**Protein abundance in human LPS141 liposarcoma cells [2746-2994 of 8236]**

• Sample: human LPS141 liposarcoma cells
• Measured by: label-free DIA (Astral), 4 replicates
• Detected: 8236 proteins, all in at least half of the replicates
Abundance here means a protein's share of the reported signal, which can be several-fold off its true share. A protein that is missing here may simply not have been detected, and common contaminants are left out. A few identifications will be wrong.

Rank	Symbol	Protein id	Name	Amount (ppm)	Detected in
2746	HS1BP3	Q53T59	HCLS1-binding protein 3	38	4/4
2747	MRPL48	Q96GC5	Large ribosomal subunit protein mL48	38	4/4
2748	GFPT2	O94808	Glutamine--fructose-6-phosphate aminotransferase [isomerizing] 2	38	4/4
2749	DCP1A	Q9NPI6	mRNA-decapping enzyme 1A	38	4/4
2750	RRAS	P10301	Ras-related protein R-Ras	38	4/4
2751	SPECC1L	Q69YQ0	Cytospin-A	38	4/4
2752	ARMC8	Q8IUR7	Armadillo repeat-containing protein 8	38	4/4
2753	DAP	P51397	Death-associated protein 1	38	4/4
2754	TRIM33	Q9UPN9	E3 ubiquitin-protein ligase TRIM33	38	4/4
2755	RPS4Y1	P22090	Small ribosomal subunit protein eS4, Y isoform 1	38	4/4
2756	MRPL55	Q7Z7F7	Large ribosomal subunit protein mL55	38	4/4
2757	AGK	Q53H12	Acylglycerol kinase, mitochondrial	38	4/4
2758	EIF4G3	O43432	Eukaryotic translation initiation factor 4 gamma 3	38	4/4
2759	AKAP8L	Q9ULX6	A-kinase anchor protein 8-like	38	4/4
2760	ANKRD52	Q8NB46	Serine/threonine-protein phosphatase 6 regulatory ankyrin repeat subunit C	38	4/4
2761	CDK5RAP3	Q96JB5	CDK5 regulatory subunit-associated protein 3	38	4/4
2762	RING1	Q06587	E3 ubiquitin-protein ligase RING1	38	4/4
2763	LRRC41	Q15345	Leucine-rich repeat-containing protein 41	38	4/4
2764	ATG7	O95352	Ubiquitin-like modifier-activating enzyme ATG7	38	4/4
2765	ZFYVE16	Q7Z3T8	Zinc finger FYVE domain-containing protein 16	38	4/4
2766	PATL1	Q86TB9	Protein PAT1 homolog 1	38	4/4
2767	PKN2	Q16513	Serine/threonine-protein kinase N2	37	4/4
2768	NT5C	Q8TCD5	5'(3')-deoxyribonucleotidase, cytosolic type	37	4/4
2769	COX7A2	P14406	Cytochrome c oxidase subunit 7A2, mitochondrial	37	4/4
2770	CLASP2	O75122	CLIP-associating protein 2	37	4/4
2771	ICAM1	P05362	Intercellular adhesion molecule 1	37	4/4
2772	MRPL3	P09001	Large ribosomal subunit protein uL3m	37	4/4
2773	CIAO2A	Q9H5X1	Cytosolic iron-sulfur assembly component 2A	37	4/4
2774	CMTR1	Q8N1G2	Cap-specific mRNA (nucleoside-2'-O-)-methyltransferase 1	37	4/4
2775	DDX52	Q9Y2R4	Probable ATP-dependent RNA helicase DDX52	37	4/4
2776	CLASP1	Q7Z460	CLIP-associating protein 1	37	4/4
2777	ATRX	P46100	Transcriptional regulator ATRX	37	4/4
2778	MIX23	Q4VC31	Protein MIX23	37	4/4
2779	OAS3	Q9Y6K5	2'-5'-oligoadenylate synthase 3	37	4/4
2780	CDC40	O60508	Pre-mRNA-processing factor 17	37	4/4
2781	SH3GLB2	Q9NR46	Endophilin-B2	37	4/4
2782	MAP4K5	Q9Y4K4	Mitogen-activated protein kinase kinase kinase kinase 5	37	4/4
2783	WASHC5	Q12768	WASH complex subunit 5	37	4/4
2784	ADGRL2	O95490	Adhesion G protein-coupled receptor L2	37	4/4
2785	KHDRBS3	O75525	KH domain-containing, RNA-binding, signal transduction-associated protein 3	37	4/4
2786	SEPTIN10	Q9P0V9	Septin-10	37	4/4
2787	PPP4R3A	Q6IN85	Serine/threonine-protein phosphatase 4 regulatory subunit 3A	37	4/4
2788	PRKRA	O75569	Interferon-inducible double-stranded RNA-dependent protein kinase activator A	37	4/4
2789	DPY19L1	Q2PZI1	Protein C-mannosyl-transferase DPY19L1	37	4/4
2790	MRE11	P49959	Double-strand break repair protein MRE11	37	4/4
2791	SELENOT	P62341	Thioredoxin reductase-like selenoprotein T	37	4/4
2792	PLEKHF2	Q9H8W4	Pleckstrin homology domain-containing family F member 2	37	4/4
2793	CAMK2D	Q13557	Calcium/calmodulin-dependent protein kinase type II subunit delta	37	4/4
2794	SMG1	Q96Q15	Serine/threonine-protein kinase SMG1	37	4/4
2795	PAPOLA	P51003	Poly(A) polymerase alpha	37	4/4
2796	TRIP4	Q15650	Activating signal cointegrator 1	37	4/4
2797	GSTK1	Q9Y2Q3	Glutathione S-transferase kappa 1	37	4/4
2798	PDE12	Q6L8Q7	2',5'-phosphodiesterase 12	37	4/4
2799	PPP1R14B	Q96C90	Protein phosphatase 1 regulatory subunit 14B	37	4/4
2800	ARHGAP17	Q68EM7	Rho GTPase-activating protein 17	37	4/4
2801	GOSR1	O95249	Golgi SNAP receptor complex member 1	37	4/4
2802	MPC1	Q9Y5U8	Mitochondrial pyruvate carrier 1	37	4/4
2803	COG4	Q9H9E3	Conserved oligomeric Golgi complex subunit 4	37	4/4
2804	WDR26	Q9H7D7	WD repeat-containing protein 26	37	4/4
2805	OTULIN	Q96BN8	Ubiquitin thioesterase otulin	37	4/4
2806	BUD23	O43709	18S rRNA (guanine-N(7))-methyltransferase	37	4/4
2807	TEX30	Q5JUR7	Testis-expressed protein 30	37	4/4
2808	INA	Q16352	Alpha-internexin	37	4/4
2809	UBL4A	P11441	Ubiquitin-like protein 4A	37	4/4
2810	JAK3	P52333	Tyrosine-protein kinase JAK3	37	4/4
2811	ARFGAP3	Q9NP61	ADP-ribosylation factor GTPase-activating protein 3	37	4/4
2812	RBX1	P62877	E3 ubiquitin-protein ligase RBX1	37	4/4
2813	RAB3GAP2	Q9H2M9	Rab3 GTPase-activating protein non-catalytic subunit	37	4/4
2814	BUD31	P41223	Protein BUD31 homolog	37	4/4
2815	TBCC	Q15814	Tubulin-specific chaperone C	36	4/4
2816	MAP1S	Q66K74	Microtubule-associated protein 1S	36	4/4
2817	PAIP2	Q9BPZ3	Polyadenylate-binding protein-interacting protein 2	36	4/4
2818	NRM	Q8IXM6	Nurim	36	4/4
2819	CPT2	P23786	Carnitine O-palmitoyltransferase 2, mitochondrial	36	4/4
2820	KGD4	P82909	Alpha-ketoglutarate dehydrogenase component 4	36	4/4
2821	IKBKG	Q9Y6K9	NF-kappa-B essential modulator	36	4/4
2822	CDC27	P30260	Cell division cycle protein 27 homolog	36	4/4
2823	USP15	Q9Y4E8	Ubiquitin carboxyl-terminal hydrolase 15	36	4/4
2824	INF2	Q27J81	Inverted formin-2	36	4/4
2825	LEMD3	Q9Y2U8	Inner nuclear membrane protein Man1	36	4/4
2826	CAPN13	Q6MZZ7	Calpain-13	36	4/4
2827	PREPL	Q4J6C6	Prolyl endopeptidase-like	36	4/4
2828	CASP7	P55210	Caspase-7	36	4/4
2829	CFDP1	Q9UEE9	Craniofacial development protein 1	36	4/4
2830	NDUFA5	Q16718	NADH dehydrogenase [ubiquinone] 1 alpha subcomplex subunit 5	36	4/4
2831	GPR107	Q5VW38	Protein GPR107	36	4/4
2832	CYB5B	O43169	Cytochrome b5 type B	36	4/4
2833	CLCC1	Q96S66	Chloride channel CLIC-like protein 1	36	4/4
2834	NIPBL	Q6KC79	Nipped-B-like protein	36	4/4
2835	OSGEP	Q9NPF4	tRNA N6-adenosine threonylcarbamoyltransferase	36	4/4
2836	ALG8	Q9BVK2	Dolichyl pyrophosphate Glc1Man9GlcNAc2 alpha-1,3-glucosyltransferase	36	4/4
2837	BID	P55957	BH3-interacting domain death agonist	36	4/4
2838	KIAA1143	Q96AT1	Uncharacterized protein KIAA1143	36	4/4
2839	CDK5	Q00535	Cyclin-dependent kinase 5	36	4/4
2840	NAXE	Q8NCW5	NAD(P)H-hydrate epimerase	36	4/4
2841	PSME3IP1	Q9GZU8	PSME3-interacting protein	36	4/4
2842	PCBD1	P61457	Pterin-4-alpha-carbinolamine dehydratase	36	4/4
2843	HDHD5	Q9BXW7	Haloacid dehalogenase-like hydrolase domain-containing 5	36	4/4
2844	YTHDF1	Q9BYJ9	YTH domain-containing family protein 1	36	4/4
2845	GATAD2B	Q8WXI9	Transcriptional repressor p66-beta	36	4/4
2846	HSDL2	Q6YN16	Hydroxysteroid dehydrogenase-like protein 2	36	4/4
2847	ASCC1	Q8N9N2	Activating signal cointegrator 1 complex subunit 1	36	4/4
2848	BRD3	Q15059	Bromodomain-containing protein 3	36	4/4
2849	KYAT3	Q6YP21	Kynurenine--oxoglutarate transaminase 3	36	4/4
2850	FCF1	Q9Y324	rRNA-processing protein FCF1 homolog	36	4/4
2851	TRMT6	Q9UJA5	tRNA (adenine(58)-N(1))-methyltransferase non-catalytic subunit TRM6	36	4/4
2852	ZBTB11	O95625	Zinc finger and BTB domain-containing protein 11	36	4/4
2853	THYN1	Q9P016	Thymocyte nuclear protein 1	36	4/4
2854	ASCC3	Q8N3C0	Activating signal cointegrator 1 complex subunit 3	36	4/4
2855	PRPSAP1	Q14558	Phosphoribosyl pyrophosphate synthase-associated protein 1	36	4/4
2856	WLS	Q5T9L3	Protein wntless homolog	36	4/4
2857	UBE4B	O95155	Ubiquitin conjugation factor E4 B	36	4/4
2858	SMARCD2	Q92925	SWI/SNF-related matrix-associated actin-dependent regulator of chromatin subfamily D member 2	36	4/4
2859	RABL3	Q5HYI8	Rab-like protein 3	36	4/4
2860	GET4	Q7L5D6	Golgi to ER traffic protein 4 homolog	36	4/4
2861	DLG5	Q8TDM6	Disks large homolog 5	36	4/4
2862	STRN4	Q9NRL3	Striatin-4	35	4/4
2863	FN3KRP	Q9HA64	Ketosamine-3-kinase	35	4/4
2864	UBXN7	O94888	UBX domain-containing protein 7	35	4/4
2865	PARP14	Q460N5	Protein mono-ADP-ribosyltransferase PARP14	35	4/4
2866	TRIP6	Q15654	Thyroid receptor-interacting protein 6	35	4/4
2867	YIF1B	Q5BJH7	Protein YIF1B	35	3/4
2868	DTX3	Q8N9I9	Probable E3 ubiquitin-protein ligase DTX3	35	4/4
2869	THOC5	Q13769	THO complex subunit 5	35	4/4
2870	RAB22A	Q9UL26	Ras-related protein Rab-22A	35	4/4
2871	ZNF787	Q6DD87	Zinc finger protein 787	35	4/4
2872	ARFGEF2	Q9Y6D5	Brefeldin A-inhibited guanine nucleotide-exchange protein 2	35	4/4
2873	DHX29	Q7Z478	ATP-dependent RNA helicase DHX29	35	4/4
2874	PDIA5	Q14554	Protein disulfide-isomerase A5	35	4/4
2875	SLIT1	O75093	Slit homolog 1 protein	35	4/4
2876	RABGGTA	Q92696	Geranylgeranyl transferase type-2 subunit alpha	35	4/4
2877	BCAT2	O15382	Branched-chain-amino-acid aminotransferase, mitochondrial	35	4/4
2878	HPCAL1	P37235	Hippocalcin-like protein 1	35	4/4
2879	DAGLB	Q8NCG7	Diacylglycerol lipase-beta	35	4/4
2880	SVIL	O95425	Supervillin	35	4/4
2881	NUP54	Q7Z3B4	Nucleoporin p54	35	4/4
2882	KRI1	Q8N9T8	Protein KRI1 homolog	35	4/4
2883	CENPA	P49450	Histone H3-like centromeric protein A	35	4/4
2884	SYMPK	Q92797	Symplekin	35	4/4
2885	DHRS4	Q9BTZ2	Dehydrogenase/reductase SDR family member 4	35	4/4
2886	ANKFY1	Q9P2R3	Rabankyrin-5	35	4/4
2887	LMAN2L	Q9H0V9	VIP36-like protein	35	4/4
2888	HAGH	Q16775	Hydroxyacylglutathione hydrolase, mitochondrial	35	4/4
2889	GPKOW	Q92917	G-patch domain and KOW motifs-containing protein	35	4/4
2890	GATAD2A	Q86YP4	Transcriptional repressor p66-alpha	35	4/4
2891	LRP1	Q07954	Prolow-density lipoprotein receptor-related protein 1	35	4/4
2892	FAM91A1	Q658Y4	Protein FAM91A1	35	4/4
2893	GLMN	Q92990	Glomulin	35	4/4
2894	SCD5	Q86SK9	Stearoyl-CoA desaturase 5	35	4/4
2895	DNPEP	Q9ULA0	Aspartyl aminopeptidase	35	4/4
2896	NR2C1	P13056	Nuclear receptor subfamily 2 group C member 1	35	4/4
2897	ERGIC2	Q96RQ1	Endoplasmic reticulum-Golgi intermediate compartment protein 2	35	4/4
2898	ZC3HAV1L	Q96H79	Zinc finger CCCH-type antiviral protein 1-like	35	4/4
2899	YLPM1	P49750	YLP motif-containing protein 1	35	4/4
2900	PACSIN3	Q9UKS6	Protein kinase C and casein kinase substrate in neurons protein 3	35	4/4
2901	GOLGB1	Q14789	Golgin subfamily B member 1	35	4/4
2902	CD58	P19256	Lymphocyte function-associated antigen 3	35	4/4
2903	ATXN2	Q99700	Ataxin-2	35	4/4
2904	TYK2	P29597	Non-receptor tyrosine-protein kinase TYK2	35	4/4
2905	POGLUT3	Q7Z4H8	Protein O-glucosyltransferase 3	35	4/4
2906	TXN2	Q99757	Thioredoxin, mitochondrial	35	4/4
2907	CRYZL1	O95825	Quinone oxidoreductase-like protein 1	35	4/4
2908	NAA25	Q14CX7	N-alpha-acetyltransferase 25, NatB auxiliary subunit	35	4/4
2909	PRCC	Q92733	Proline-rich protein PRCC	35	4/4
2910	TIPIN	Q9BVW5	TIMELESS-interacting protein	35	4/4
2911	ZGPAT	Q8N5A5	Zinc finger CCCH-type with G patch domain-containing protein	35	4/4
2912	NDUFC2	O95298	NADH dehydrogenase [ubiquinone] 1 subunit C2	35	4/4
2913	GTF3C1	Q12789	General transcription factor 3C polypeptide 1	35	4/4
2914	OGFR	Q9NZT2	Opioid growth factor receptor	35	4/4
2915	NAV3	Q8IVL0	Neuron navigator 3	35	4/4
2916	RRAGC/RRAGD	Q9HB90	Ras-related GTP-binding protein C	35	4/4
2917	TRUB1	Q8WWH5	Pseudouridylate synthase TRUB1	35	4/4
2918	SEC61G	P60059	Protein transport protein Sec61 subunit gamma	35	3/4
2919	STAM	Q92783	Signal transducing adapter molecule 1	35	4/4
2920	CTDSP2	O14595	Carboxy-terminal domain RNA polymerase II polypeptide A small phosphatase 2	35	4/4
2921	CTHRC1	Q96CG8	Collagen triple helix repeat-containing protein 1	35	4/4
2922	TRIM21	P19474	E3 ubiquitin-protein ligase TRIM21	35	4/4
2923	SETD7	Q8WTS6	Histone-lysine N-methyltransferase SETD7	35	4/4
2924	GLI1	P08151	Zinc finger protein GLI1	35	4/4
2925	RFTN1	Q14699	Raftlin	35	4/4
2926	SMAD2	Q15796	Mothers against decapentaplegic homolog 2	35	4/4
2927	ALKBH5	Q6P6C2	RNA demethylase ALKBH5	35	4/4
2928	TAPBP	O15533	Tapasin	35	4/4
2929	HMBS	P08397	Porphobilinogen deaminase	34	4/4
2930	RPAP1	Q9BWH6	RNA polymerase II-associated protein 1	34	4/4
2931	MRPL18	Q9H0U6	Large ribosomal subunit protein uL18m	34	4/4
2932	USP25	Q9UHP3	Ubiquitin carboxyl-terminal hydrolase 25	34	4/4
2933	BMI1	P35226	Polycomb complex protein BMI-1	34	4/4
2934	DNAAF10	Q96MX6	Dynein axonemal assembly factor 10	34	4/4
2935	PIP4K2A	P48426	Phosphatidylinositol 5-phosphate 4-kinase type-2 alpha	34	4/4
2936	SMCHD1	A6NHR9	Structural maintenance of chromosomes flexible hinge domain-containing protein 1	34	4/4
2937	CHD1	O14646	Chromodomain-helicase-DNA-binding protein 1	34	4/4
2938	NDUFB3	O43676	NADH dehydrogenase [ubiquinone] 1 beta subcomplex subunit 3	34	4/4
2939	NUCB1	Q02818	Nucleobindin-1	34	4/4
2940	LPCAT1	Q8NF37	Lysophosphatidylcholine acyltransferase 1	34	4/4
2941	OCLN	Q16625	Occludin	34	4/4
2942	AFAP1	Q8N556	Actin filament-associated protein 1	34	4/4
2943	PIGK	Q92643	GPI-anchor transamidase	34	4/4
2944	ADD3	Q9UEY8	Gamma-adducin	34	4/4
2945	NDUFS5	O43920	NADH dehydrogenase [ubiquinone] iron-sulfur protein 5	34	4/4
2946	DOHH	Q9BU89	Deoxyhypusine hydroxylase	34	4/4
2947	NXN	Q6DKJ4	Nucleoredoxin	34	4/4
2948	ZNF330	Q9Y3S2	Zinc finger protein 330	34	4/4
2949	ADO	Q96SZ5	2-aminoethanethiol dioxygenase	34	4/4
2950	HNRNPLL	Q8WVV9	Heterogeneous nuclear ribonucleoprotein L-like	34	4/4
2951	ARMT1	Q9H993	Damage-control phosphatase ARMT1	34	4/4
2952	NDUFA2	O43678	NADH dehydrogenase [ubiquinone] 1 alpha subcomplex subunit 2	34	4/4
2953	DCTN4	Q9UJW0	Dynactin subunit 4	34	4/4
2954	SKIC3	Q6PGP7	Superkiller complex protein 3	34	4/4
2955	UTP14A	Q9BVJ6	U3 small nucleolar RNA-associated protein 14 homolog A	34	4/4
2956	NOL9	Q5SY16	Polynucleotide 5'-hydroxyl-kinase NOL9	34	4/4
2957	KNSTRN	Q9Y448	Small kinetochore-associated protein	34	4/4
2958	SERPINE1	P05121	Plasminogen activator inhibitor 1	34	4/4
2959	RSU1	Q15404	Ras suppressor protein 1	34	4/4
2960	NTPCR	Q9BSD7	Cancer-related nucleoside-triphosphatase	34	4/4
2961	GFM2	Q969S9	Ribosome-releasing factor 2, mitochondrial	34	4/4
2962	NDUFB4	O95168	NADH dehydrogenase [ubiquinone] 1 beta subcomplex subunit 4	34	4/4
2963	WIZ	O95785	Protein Wiz	34	4/4
2964	GPAA1	O43292	GPI-anchor transamidase component GPAA1	34	4/4
2965	DUSP12	Q9UNI6	Dual specificity protein phosphatase 12	34	4/4
2966	TSPAN6	O43657	Tetraspanin-6	34	4/4
2967	IDI1	Q13907	Isopentenyl-diphosphate Delta-isomerase 1	34	4/4
2968	MAPK14	Q16539	Mitogen-activated protein kinase 14	34	4/4
2969	LYRM7	Q5U5X0	Complex III assembly factor LYRM7	34	4/4
2970	MAP2K3	P46734	Dual specificity mitogen-activated protein kinase kinase 3	34	4/4
2971	HLTF	Q14527	Helicase-like transcription factor	34	4/4
2972	RBM42	Q9BTD8	RNA-binding protein 42	34	4/4
2973	KDSR	Q06136	3-ketodihydrosphingosine reductase	34	4/4
2974	WDR70	Q9NW82	WD repeat-containing protein 70	34	4/4
2975	CWC27	Q6UX04	Spliceosome-associated protein CWC27 homolog	34	4/4
2976	SEC16A	O15027	Protein transport protein Sec16A	34	4/4
2977	CHCHD6	Q9BRQ6	MICOS complex subunit MIC25	34	4/4
2978	NENF	Q9UMX5	Neudesin	34	4/4
2979	ZFPL1	O95159	Zinc finger protein-like 1	34	4/4
2980	LIG3	P49916	DNA ligase 3	34	4/4
2981	PRIM1	P49642	DNA primase small subunit	34	4/4
2982	POLB	P06746	DNA polymerase beta	33	4/4
2983	NUP188	Q5SRE5	Nucleoporin NUP188	33	4/4
2984	TNS3	Q68CZ2	Tensin-3	33	4/4
2985	LSR	Q86X29	Lipolysis-stimulated lipoprotein receptor	33	4/4
2986	HERC4	Q5GLZ8	Probable E3 ubiquitin-protein ligase HERC4	33	4/4
2987	SLC31A1	O15431	High affinity copper uptake protein 1	33	4/4
2988	AGO2	Q9UKV8	Protein argonaute-2	33	4/4
2989	LRRC7	Q96NW7	Leucine-rich repeat-containing protein 7	33	4/4
2990	SNF8	Q96H20	Vacuolar-sorting protein SNF8	33	4/4
2991	RETSAT	Q6NUM9	All-trans-retinol 13,14-reductase	33	4/4
2992	ARFGEF1	Q9Y6D6	Brefeldin A-inhibited guanine nucleotide-exchange protein 1	33	4/4
2993	UBE2B	P63146	Ubiquitin-conjugating enzyme E2 B	33	4/4
2994	MRPL45	Q9BRJ2	Large ribosomal subunit protein mL45	33	4/4